## Protein content of a buffer-extracted fraction of wild-type mouse kidney (1 to 230 of 2301)

Kidneys from wild-type mice were extracted stepwise with detergent buffers of increasing stringency. The scheme separates more soluble cellular proteins from the insoluble extracellular matrix. This page covers one fraction from that scheme, measured by label-free mass spectrometry.

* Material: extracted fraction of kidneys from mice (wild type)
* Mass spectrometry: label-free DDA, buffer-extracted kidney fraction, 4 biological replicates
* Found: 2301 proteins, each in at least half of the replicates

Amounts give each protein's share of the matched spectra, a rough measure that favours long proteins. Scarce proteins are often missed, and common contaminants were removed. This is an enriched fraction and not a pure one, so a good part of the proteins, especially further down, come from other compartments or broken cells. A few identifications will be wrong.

Rank	Gene	Protein name	Amount (ppm)	Annotated in
1	Lrp2	Low-density lipoprotein receptor-related protein 2	13000	apical cell membrane and endosome lumen
2	Atp5f1b	ATP synthase F(1) complex catalytic subunit beta, mitochondrial	9900	mitochondrion
3	Atp4a/Atp1a2/Atp1a1/…	Potassium-transporting ATPase alpha chain 1	8600	apical cell membrane
4	Cltc	Clathrin heavy chain 1	6400	cytoplasmic vesicle membrane and membrane
5	Cubn	Cubilin	6000	apical cell membrane and cell membrane
6	Atp5f1a	ATP synthase F(1) complex subunit alpha, mitochondrial	5900	mitochondrion and cell membrane
7	Pdzk1	Na(+)/H(+) exchange regulatory cofactor NHE-RF3	5100	membrane and cell membrane
8	Pc	Pyruvate carboxylase, mitochondrial	5100	mitochondrion
9	Sptbn1	Spectrin beta chain, non-erythrocytic 1	4900	cytoplasm and cytoskeleton
10	Alb	Albumin	4600	secreted
11	Sptan1	Spectrin alpha chain, non-erythrocytic 1	4500	
12	Sdha	Succinate dehydrogenase [ubiquinone] flavoprotein subunit, mitochondrial	4100	mitochondrion
13	Ogdh	2-oxoglutarate dehydrogenase complex component E1	4000	mitochondrion and nucleus
14	Hadha	Trifunctional enzyme subunit alpha, mitochondrial	3900	mitochondrion
15	Ehhadh	Peroxisomal bifunctional enzyme	3800	peroxisome
16	Aadat	Kynurenine/alpha-aminoadipate aminotransferase, mitochondrial	3700	mitochondrion
17	Ndufs1	NADH-ubiquinone oxidoreductase 75 kDa subunit, mitochondrial	3700	mitochondrion
18	Aco2	Aconitate hydratase, mitochondrial	3700	mitochondrion
19	Glud1	Glutamate dehydrogenase 1, mitochondrial	3600	mitochondrion and endoplasmic reticulum
20	Gatm	Glycine amidinotransferase, mitochondrial	3600	mitochondrion
21	Actb	Actin, cytoplasmic 1	3500	cytoplasm and cytoskeleton
22	Ndufs2	NADH dehydrogenase [ubiquinone] iron-sulfur protein 2, mitochondrial	3500	mitochondrion
23	Acsl1	Long-chain-fatty-acid--CoA ligase 1	3500	mitochondrion and peroxisome
24	Aldh6a1	Methylmalonate-semialdehyde/malonate-semialdehyde dehydrogenase [acylating], mitochondrial	3300	mitochondrion
25	Hspa5	Endoplasmic reticulum chaperone BiP	3200	endoplasmic reticulum and melanosome
26	Atp6v1a	V-type proton ATPase catalytic subunit A	3200	cytoplasm and cytosol
27	Hspa9	Stress-70 protein, mitochondrial	3200	mitochondrion and nucleus
28	Vdac1	Non-selective voltage-gated ion channel VDAC1	3000	mitochondrion and cell membrane
29	Aldh4a1	Delta-1-pyrroline-5-carboxylate dehydrogenase, mitochondrial	3000	mitochondrion
30	Uqcrc1	Cytochrome b-c1 complex subunit 1, mitochondrial	3000	mitochondrion
31	Hbb-b1/Hbb-b2/Hbb-y	Hemoglobin subunit beta-1	3000	
32	Slc27a2	Long-chain fatty acid transport protein 2	3000	endoplasmic reticulum and peroxisome
33	Immt	MICOS complex subunit Mic60	2900	mitochondrion
34	Hsp90b1	Endoplasmin	2900	endoplasmic reticulum and sarcoplasmic reticulum lumen
35	Hspd1	60 kDa heat shock protein, mitochondrial	2800	mitochondrion
36	Acox1	Peroxisomal acyl-coenzyme A oxidase 1	2800	peroxisome
37	Slc25a5	ADP/ATP translocase 2	2800	mitochondrion and membrane
38	Mccc1	Methylcrotonoyl-CoA carboxylase subunit alpha, mitochondrial	2800	mitochondrion
39	Calr	Calreticulin	2800	endoplasmic reticulum and cytoplasm
40	Mdh2	Malate dehydrogenase, mitochondrial	2800	mitochondrion
41	Hspa8	Heat shock cognate 71 kDa protein	2700	cytoplasm and melanosome
42	Anpep	Aminopeptidase N	2600	cell membrane
43	Acaa2	3-ketoacyl-CoA thiolase, mitochondrial	2600	mitochondrion
44	Cat	Catalase	2600	peroxisome
45	Lrpprc	Leucine-rich PPR motif-containing protein, mitochondrial	2600	mitochondrion and nucleus
46	Pcca	Propionyl-CoA carboxylase alpha chain, mitochondrial	2600	mitochondrion
47	Slc25a3	Solute carrier family 25 member 3	2500	mitochondrion
48	Slc25a4	ADP/ATP translocase 1	2400	mitochondrion and membrane
49	Actn4	Alpha-actinin-4	2400	nucleus and cytoplasm
50	Acadvl	Very long-chain specific acyl-CoA dehydrogenase, mitochondrial	2400	mitochondrion
51	Vdac2	Non-selective voltage-gated ion channel VDAC2	2400	mitochondrion and membrane
52	Aldh2	Aldehyde dehydrogenase, mitochondrial	2400	mitochondrion
53	Acsm2	Acyl-coenzyme A synthetase ACSM2, mitochondrial	2400	mitochondrion
54	Mep1a	Meprin A subunit alpha	2400	membrane
55	Uqcrc2	Cytochrome b-c1 complex subunit 2, mitochondrial	2400	mitochondrion
56	Cox4i1	Cytochrome c oxidase subunit 4 isoform 1, mitochondrial	2300	mitochondrion
57	Sardh	Sarcosine dehydrogenase, mitochondrial	2300	mitochondrion
58	Tuba1b	Tubulin alpha-1B chain	2300	cytoplasm and cytoskeleton
59	Ndrg1	N-myc downstream regulated gene 1	2200	
60	Vwa8	von Willebrand factor A domain-containing protein 8	2200	mitochondrion
61	Enpep	Glutamyl aminopeptidase	2200	cell membrane
62	Aldh1l1	Cytosolic 10-formyltetrahydrofolate dehydrogenase	2200	cytoplasm and cytosol
63	Tf	Serotransferrin	2200	secreted
64	Atp6v1b2	V-type proton ATPase subunit B, brain isoform	2200	apical cell membrane and melanosome
65	Slc12a1	Solute carrier family 12 member 1	2200	apical cell membrane
66	Ace3/Ace	Angiotensin-converting enzyme-like protein Ace3	2100	cytoplasmic vesicle and secretory vesicle
67	Cyc1	Cytochrome c1, heme protein, mitochondrial	2100	mitochondrion
68	Ndufb7	NADH dehydrogenase [ubiquinone] 1 beta subcomplex subunit 7	2000	mitochondrion
69	Hba	Hemoglobin subunit alpha	2000	
70	Chdh	Choline dehydrogenase, mitochondrial	2000	mitochondrion
71	Pdia3	Protein disulfide-isomerase A3	2000	endoplasmic reticulum and melanosome
72	Susd2	Sushi domain-containing protein 2	2000	cell membrane
73	Acadl	Long-chain specific acyl-CoA dehydrogenase, mitochondrial	2000	mitochondrion
74	Atp5pd	ATP synthase peripheral stalk subunit d, mitochondrial	1900	mitochondrion
75	Cpt1a	Carnitine O-palmitoyltransferase 1, liver isoform	1900	mitochondrion
76	Cyp2j5/Cyp2j6	Cytochrome P450 2J5	1900	endoplasmic reticulum and microsome membrane
77	Mmel1	Membrane metallo-endopeptidase-like 1	1900	
78	Ndufa12	NADH dehydrogenase [ubiquinone] 1 alpha subcomplex subunit 12	1900	mitochondrion
79	Ndufv1	NADH dehydrogenase [ubiquinone] flavoprotein 1, mitochondrial	1900	mitochondrion
80	Atp5pb	ATP synthase peripheral stalk subunit b, mitochondrial	1900	mitochondrion
81	Flnb	Filamin-B	1900	cytoplasm and cell cortex
82	Gapdh/Gapdhs	Glyceraldehyde-3-phosphate dehydrogenase	1900	cytoplasm and cytosol
83	P4hb	Protein disulfide-isomerase	1800	endoplasmic reticulum and melanosome
84	Slc4a1	Band 3 anion transport protein	1800	cell membrane and basolateral cell membrane
85	Tln1	Talin-1	1800	cell projection and ruffle membrane
86	Dpp4	Dipeptidyl peptidase 4	1800	secreted and cell membrane
87	Hk3	Hexokinase-3	1800	
88	Atp5po	ATP synthase peripheral stalk subunit OSCP, mitochondrial	1800	mitochondrion
89	Tubb1/Tubb4b	Tubulin beta-1 chain	1800	cytoplasm and cytoskeleton
90	Vcp	Transitional endoplasmic reticulum ATPase	1800	cytoplasm and cytosol
91	Got2	Aspartate aminotransferase, mitochondrial	1800	mitochondrion and cell membrane
92	Hadhb	Trifunctional enzyme subunit beta, mitochondrial	1800	mitochondrion and endoplasmic reticulum
93	Vil1	Villin-1	1800	cytoplasm and cytoskeleton
94	Slc25a13	Electrogenic aspartate/glutamate antiporter SLC25A13, mitochondrial	1800	mitochondrion
95	Samm50	Sorting and assembly machinery component 50 homolog	1800	mitochondrion and cytoplasm
96	Hsd17b4	Peroxisomal multifunctional enzyme type 2	1800	peroxisome
97	Idh2	Isocitrate dehydrogenase [NADP], mitochondrial	1800	mitochondrion
98	Dnajc13	DnaJ heat shock protein family (Hsp40) member C13	1800	
99	Etfdh	Electron transfer flavoprotein-ubiquinone oxidoreductase, mitochondrial	1800	mitochondrion
100	Ndufa9	NADH dehydrogenase [ubiquinone] 1 alpha subcomplex subunit 9, mitochondrial	1800	mitochondrion
101	Oxct1	Succinyl-CoA:3-ketoacid coenzyme A transferase 1, mitochondrial	1700	mitochondrion
102	Gpd2	Glycerol-3-phosphate dehydrogenase, mitochondrial	1700	mitochondrion
103	Acat1	Acetyl-CoA acetyltransferase, mitochondrial	1700	mitochondrion
104	Abat	4-aminobutyrate aminotransferase, mitochondrial	1700	mitochondrion
105	Aifm1	Apoptosis-inducing factor 1, mitochondrial	1700	mitochondrion and cytoplasm
106	Sdhb	Succinate dehydrogenase [ubiquinone] iron-sulfur subunit, mitochondrial	1700	mitochondrion
107	Anxa6	Annexin A6	1700	cytoplasm and melanosome
108	Acaa1b	3-ketoacyl-CoA thiolase B, peroxisomal	1700	peroxisome
109	Ndufv2	NADH dehydrogenase [ubiquinone] flavoprotein 2, mitochondrial	1700	mitochondrion
110	Tufm	Elongation factor Tu, mitochondrial	1700	mitochondrion
111	Ank1	Ankyrin-1	1600	
112	Idh1	Isocitrate dehydrogenase [NADP] cytoplasmic	1600	cytoplasm and cytosol
113	Mep1b	Meprin A subunit beta	1600	cell membrane and secreted
114	Slc4a4	Anion exchange protein	1600	
115	Folh1	Glutamate carboxypeptidase 2	1600	cell membrane
116	Cdh16	Cadherin-16	1600	cell membrane
117	Aldob	Fructose-bisphosphate aldolase B	1600	cytoplasm and cytosol
118	Ggt1	Gamma-glutamyltransferase 1	1600	
119	Cbr1	Carbonyl reductase [NADPH] 1	1600	cytoplasm
120	Atp6v1e1/Atp6v1e2	V-type proton ATPase subunit E 1	1600	apical cell membrane and cytoplasmic vesicle
121	Acads	Short-chain specific acyl-CoA dehydrogenase, mitochondrial	1600	mitochondrion
122	Trap1	Heat shock protein 75 kDa, mitochondrial	1600	mitochondrion
123	Cpt2	Carnitine O-palmitoyltransferase 2, mitochondrial	1600	mitochondrion
124	Bdh1	D-beta-hydroxybutyrate dehydrogenase, mitochondrial	1600	mitochondrion
125	Flna	Filamin-A	1500	cytoplasm and cell cortex
126	Dync1h1	Cytoplasmic dynein 1 heavy chain 1	1500	cytoplasm and cytoskeleton
127	Acta2/Actg2	Actin, aortic smooth muscle	1500	cytoplasm and cytoskeleton
128	Hsd3b1/Hsd3b5/Hsd3b4	3 beta-hydroxysteroid dehydrogenase/Delta 5-->4-isomerase type 1	1500	endoplasmic reticulum and mitochondrion
129	Pgk1	Phosphoglycerate kinase 1	1500	cytoplasm and cytosol
130	Pccb	Propionyl-CoA carboxylase beta chain, mitochondrial	1500	mitochondrion
131	Hibadh	3-hydroxyisobutyrate dehydrogenase, mitochondrial	1500	mitochondrion
132	Por	NADPH--cytochrome P450 reductase	1500	endoplasmic reticulum
133	Ap2a2	AP-2 complex subunit alpha-2	1500	cell membrane and membrane
134	Selenbp1/Selenbp2	Methanethiol oxidase	1500	nucleus and cytoplasm
135	Prdx5	Peroxiredoxin-5, mitochondrial	1500	mitochondrion and cytoplasm
136	Acadm	Medium-chain specific acyl-CoA dehydrogenase, mitochondrial	1500	mitochondrion
137	Etfb	Electron transfer flavoprotein subunit beta	1500	mitochondrion
138	Itpr1	Inositol 1,4,5-trisphosphate-gated calcium channel ITPR1	1500	endoplasmic reticulum and cytoplasmic vesicle
139	Fbp1	Fructose-1,6-bisphosphatase 1	1500	
140	Decr1	2,4-dienoyl-CoA reductase [(3E)-enoyl-CoA-producing], mitochondrial	1500	mitochondrion
141	Ctnna1/Ctnna3	Catenin alpha-1	1400	cytoplasm and cytoskeleton
142	Rpn1	Dolichyl-diphosphooligosaccharide--protein glycosyltransferase subunit 1	1400	endoplasmic reticulum
143	Gm4952/Glyat	Glycine N-acyltransferase-like protein	1400	mitochondrion
144	Prodh	Proline dehydrogenase 1, mitochondrial	1400	mitochondrion
145	Anxa5	Annexin A5	1400	
146	Eef1a1/Eef1a2	Elongation factor 1-alpha 1	1400	cytoplasm and nucleus
147	Ephx2	Bifunctional epoxide hydrolase 2	1400	cytoplasm and peroxisome
148	Keg1	Glycine N-acyltransferase-like protein Keg1	1400	cytoplasm and cytoskeleton
149	Suclg2	Succinate--CoA ligase [GDP-forming] subunit beta, mitochondrial	1400	mitochondrion
150	Gk/Gk2	Glycerol kinase	1400	mitochondrion and nucleus
151	Slc25a10	Mitochondrial dicarboxylate carrier	1400	mitochondrion
152	Dlst	Dihydrolipoyllysine-residue succinyltransferase component of 2-oxoglutarate dehydrogenase complex, mitochondrial	1400	mitochondrion and nucleus
153	Fmo1	Flavin-containing monooxygenase 1	1400	endoplasmic reticulum
154	Pdia4	Protein disulfide-isomerase A4	1400	endoplasmic reticulum and melanosome
155	Canx	Calnexin	1400	endoplasmic reticulum and mitochondrion
156	Myh9	Myosin-9	1400	cytoplasm and cytoskeleton
157	Msn	Moesin	1400	cell membrane and cytoplasm
158	Sqor	Sulfide:quinone oxidoreductase, mitochondrial	1400	mitochondrion
159	Atp6v0a4	V-type proton ATPase 116 kDa subunit a 4	1400	apical cell membrane and basolateral cell membrane
160	Ace2	Angiotensin-converting enzyme 2	1400	secreted and cell membrane
161	Letm1	Mitochondrial proton/calcium exchanger protein	1300	mitochondrion
162	Atp5mg	ATP synthase F(0) complex subunit g, mitochondrial	1300	mitochondrion
163	Etfa	Electron transfer flavoprotein subunit alpha, mitochondrial	1300	mitochondrion
164	Cisd1	CDGSH iron-sulfur domain-containing protein 1	1300	mitochondrion
165	Cryzl2	Quinone oxidoreductase-like protein 2	1300	
166	Lonp1	Lon protease homolog, mitochondrial	1300	mitochondrion
167	Atp1b1	Sodium/potassium-transporting ATPase subunit beta-1	1300	cell membrane and apical cell membrane
168	Pdhb	Pyruvate dehydrogenase E1 component subunit beta, mitochondrial	1300	mitochondrion
169	Ndufb9	NADH dehydrogenase [ubiquinone] 1 beta subcomplex subunit 9	1300	mitochondrion
170	Hsp90ab1	Heat shock protein HSP 90-beta	1300	cytoplasm and melanosome
171	Ndufa10	NADH dehydrogenase [ubiquinone] 1 alpha subcomplex subunit 10, mitochondrial	1300	mitochondrion
172	Cyp2d26	Cytochrome P450	1300	
173	Hnrnpl	Heterogeneous nuclear ribonucleoprotein L	1200	nucleus and nucleoplasm
174	Mdh1	Malate dehydrogenase, cytoplasmic	1200	cytoplasm and cytosol
175	Opa1/Tlr8	Dynamin-like GTPase OPA1, mitochondrial	1200	mitochondrion
176	Acss1	Acetyl-coenzyme A synthetase 2-like, mitochondrial	1200	mitochondrion
177	Acad9	Complex I assembly factor ACAD9, mitochondrial	1200	mitochondrion
178	Gcdh	Glutaryl-CoA dehydrogenase, mitochondrial	1200	mitochondrion
179	Slc3a1	Amino acid transporter heavy chain SLC3A1	1200	cell membrane and apical cell membrane
180	Ugt1a2	UDP-glucuronosyltransferase 1-2	1200	microsome and endoplasmic reticulum
181	Mtco2	Cytochrome c oxidase subunit 2	1200	mitochondrion
182	Mccc2	Methylcrotonoyl-CoA carboxylase beta chain, mitochondrial	1200	mitochondrion
183	Rpl10a	Large ribosomal subunit protein uL1	1200	cytoplasm
184	Nudt19	Acyl-coenzyme A diphosphatase NUDT19	1200	peroxisome
185	Shmt2	Serine hydroxymethyltransferase, mitochondrial	1200	mitochondrion and cytoplasm
186	Pdia6	Protein disulfide-isomerase A6	1200	endoplasmic reticulum and cell membrane
187	Abcg2/Abcg3	Broad substrate specificity ATP-binding cassette transporter ABCG2	1200	cell membrane and apical cell membrane
188	Akr1a1	Aldo-keto reductase family 1 member A1	1200	cytoplasm and cytosol
189	Ppia	Peptidyl-prolyl cis-trans isomerase A	1200	cytoplasm and secreted
190	Phb2	Prohibitin-2	1200	mitochondrion and cytoplasm
191	Ugt3a2	UDP-glucuronosyltransferase 3A2	1200	membrane
192	Oat	Ornithine aminotransferase, mitochondrial	1200	mitochondrion
193	Pgam1	Phosphoglycerate mutase 1	1200	
194	Vdac3	Non-selective voltage-gated ion channel VDAC3	1200	mitochondrion and membrane
195	Dpep1	Dipeptidase 1	1200	apical cell membrane and cell projection
196	Ces1/Ces1d	Liver carboxylesterase 1	1200	endoplasmic reticulum and cytoplasm
197	Umod	Uromodulin	1200	secreted and apical cell membrane
198	Bphl	Serine hydrolase BPHL	1200	mitochondrion
199	Eef2	Elongation factor 2	1200	cytoplasm and nucleus
200	Fh	Fumarate hydratase, mitochondrial	1200	mitochondrion and cytoplasm
201	Iars2	Isoleucine--tRNA ligase, mitochondrial	1200	mitochondrion
202	Acad10	Acyl-CoA dehydrogenase family member 10	1100	
203	Echs1	Enoyl-CoA hydratase, mitochondrial	1100	mitochondrion
204	Acsm1	Acyl-coenzyme A synthetase ACSM1, mitochondrial	1100	mitochondrion
205	Abcc2	ATP-binding cassette sub-family C member 2	1100	apical cell membrane
206	Adhfe1	Hydroxyacid-oxoacid transhydrogenase, mitochondrial	1100	mitochondrion
207	Anxa2	Annexin A2	1100	secreted and extracellular space
208	Slc12a3	Solute carrier family 12 member 3	1100	cell membrane and apical cell membrane
209	Slc25a12	Electrogenic aspartate/glutamate antiporter SLC25A12, mitochondrial	1100	mitochondrion
210	Myo7b	Unconventional myosin-VIIb	1100	cytoplasm and cytoskeleton
211	Rab14	Ras-related protein Rab-14	1100	recycling endosome and early endosome membrane
212	Eno2	Enolase 2, gamma neuronal	1100	
213	Slc25a11	Mitochondrial 2-oxoglutarate/malate carrier protein	1100	mitochondrion
214	Aldh8a1	2-aminomuconic semialdehyde dehydrogenase	1100	cytoplasm
215	Lap3	Cytosol aminopeptidase	1100	cytoplasm
216	Ass1	Argininosuccinate synthase	1100	cytoplasm and cytosol
217	Ndufs3	NADH dehydrogenase [ubiquinone] iron-sulfur protein 3, mitochondrial	1100	mitochondrion
218	Idh3b	Isocitrate dehydrogenase [NAD] subunit, mitochondrial	1100	
219	Hsd17b10	3-hydroxyacyl-CoA dehydrogenase type-2	1100	mitochondrion
220	Dlat	Dihydrolipoyllysine-residue acetyltransferase component of pyruvate dehydrogenase complex, mitochondrial	1100	mitochondrion
221	Pdha1	Pyruvate dehydrogenase E1 component subunit alpha, somatic form, mitochondrial	1100	mitochondrion
222	Rab7a	Ras-related protein Rab-7a	1100	cytoplasmic vesicle and phagosome membrane
223	Pck1	Phosphoenolpyruvate carboxykinase, cytosolic [GTP]	1100	cytoplasm and cytosol
224	Myo6	Unconventional myosin-VI	1100	Golgi and nucleus
225	Idh3g	Isocitrate dehydrogenase [NAD] subunit gamma 1, mitochondrial	1100	mitochondrion
226	Cryz	Quinone oxidoreductase	1100	cytoplasm
227	Ap2b1	AP-2 complex subunit beta	1100	cell membrane and membrane
228	Gstk1	Glutathione S-transferase kappa 1	1000	mitochondrion
229	Atp6v1h	V-type proton ATPase subunit H	1000	cytoplasmic vesicle and clathrin-coated vesicle membrane
230	Sucla2	Succinate--CoA ligase [ADP-forming] subunit beta, mitochondrial	1000	mitochondrion

The top of the list is dominated by proximal tubule proteins, including the endocytic receptors megalin (Lrp2) and cubilin, together with many mitochondrial enzymes of oxidative and amino acid metabolism, which fits the energy-demanding renal tubule. Albumin partly reflects protein taken back up from the filtrate by the tubule. Hemoglobin comes from blood retained in the tissue. Values are each protein's share of the total signal in the fraction, not absolute amounts.